Title: rplO Large ribosomal subunit protein uL15, Vibrio cholerae [Q9KP03]

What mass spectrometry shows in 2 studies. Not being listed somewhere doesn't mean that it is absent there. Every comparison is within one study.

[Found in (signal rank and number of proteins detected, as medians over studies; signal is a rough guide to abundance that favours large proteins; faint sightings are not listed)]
- cultured cells  rank 40 of 2200 (1 study)

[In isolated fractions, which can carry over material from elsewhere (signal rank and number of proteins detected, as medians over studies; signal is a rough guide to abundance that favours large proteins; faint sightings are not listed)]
- cultured cells, membranes  rank 280 of 1700 (1 study)

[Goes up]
- Vibrio cholerae cells | luxO and hapR double knockout vs luxO knockout | 1.6-fold (n=4)

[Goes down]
- Vibrio cholerae cells | rpoN knockout vs wild type | 1.5-fold (n=4)
- Vibrio cholerae cells | luxO knockout vs wild type | 1.6-fold (n=4)